== BV898_13859 (Epoxide hydrolase 4) in Hypsibius exemplaris ==

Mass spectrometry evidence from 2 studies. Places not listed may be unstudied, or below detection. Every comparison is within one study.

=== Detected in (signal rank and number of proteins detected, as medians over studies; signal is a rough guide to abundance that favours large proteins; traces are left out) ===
whole organism [rank 680 of 2700 (1 study)]
whole body [rank 800 of 2000 (1 study)]

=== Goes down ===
500 Gy gamma irradiation with 18 h recovery vs untreated [whole adult Hypsibius exemplaris tardigrades]: 1.9× (n=3)